Proteins co-purifying with V5-tagged FRMD3 in human HK-2 proximal tubule cells

FRMD3 is a FERM domain protein that human genetic studies have linked to chronic kidney disease, and its expression in kidney biopsies falls as disease worsens. To find its binding partners, V5-tagged FRMD3 was stably overexpressed by lentivirus in HK-2 cells, a human proximal tubule epithelial line. Anti-V5 pull-downs from these cells were compared with anti-V5 pull-downs from cells carrying an empty vector. Proteins enriched with the bait are candidate direct or indirect interactors.

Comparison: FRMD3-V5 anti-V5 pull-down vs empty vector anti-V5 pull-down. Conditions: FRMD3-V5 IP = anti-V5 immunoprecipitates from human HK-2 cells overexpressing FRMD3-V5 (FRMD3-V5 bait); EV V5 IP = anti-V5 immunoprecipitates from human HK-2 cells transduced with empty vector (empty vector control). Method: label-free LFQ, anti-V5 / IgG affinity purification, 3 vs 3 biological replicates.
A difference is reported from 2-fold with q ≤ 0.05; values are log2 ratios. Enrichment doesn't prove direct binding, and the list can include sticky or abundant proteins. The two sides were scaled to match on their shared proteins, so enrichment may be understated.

Of 727 proteins tested, 23 were enriched.

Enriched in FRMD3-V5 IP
gene name,name,log2 ratio,replicates agreeing
FRMD3,FERM domain-containing protein 3,+16.6,3/3
HUWE1,E3 ubiquitin-protein ligase HUWE1,+7.3,3/3
TBL2,Transducin beta-like protein 2,+6.9,3/3
CKAP4,Cytoskeleton-associated protein 4,+5.7,3/3
PPM1G,Protein phosphatase 1G,+5.3,3/3
PRKDC,DNA-dependent protein kinase catalytic subunit,+2.9,3/3
ATP5PO,"ATP synthase peripheral stalk subunit OSCP, mitochondrial",+2.9,3/3

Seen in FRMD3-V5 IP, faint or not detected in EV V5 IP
symbol,protein name,replicates detected
DPY19L1,Protein C-mannosyl-transferase DPY19L1,3/3
ATP5PD,"ATP synthase peripheral stalk subunit d, mitochondrial",3/3
IQGAP3,Ras GTPase-activating-like protein IQGAP3,3/3
SCCPDH,Saccharopine dehydrogenase-like oxidoreductase,3/3
PTPN23,Tyrosine-protein phosphatase non-receptor type 23,3/3
LEMD2,LEM domain-containing protein 2,3/3
UGT8,2-hydroxyacylsphingosine 1-beta-galactosyltransferase,3/3
PNKD,Probable thioesterase PNKD,3/3
PXDN,Peroxidasin homolog,3/3
MICAL2,[F-actin]-monooxygenase MICAL2,3/3
FKBP8,Peptidyl-prolyl cis-trans isomerase FKBP8,3/3
ATP5PB,"ATP synthase peripheral stalk subunit b, mitochondrial",3/3
TOR4A,Torsin-4A,3/3
OCIAD2,OCIA domain-containing protein 2,3/3
TNFSF9,Tumor necrosis factor ligand superfamily member 9,3/3
RAB13,Ras-related protein Rab-13,3/3

The bait is by far the most enriched protein. CKAP4, an endoplasmic reticulum–associated protein previously reported to bind FRMD3, is strongly enriched, along with the E3 ligase HUWE1, TBL2 and the phosphatase PPM1G. Three ATP synthase peripheral stalk subunits were enriched with the bait, two of them detected only there. This fits a mitochondrial link but should be read with caution, since abundant mitochondrial proteins are frequent background in pull-downs from an overexpressed tagged protein.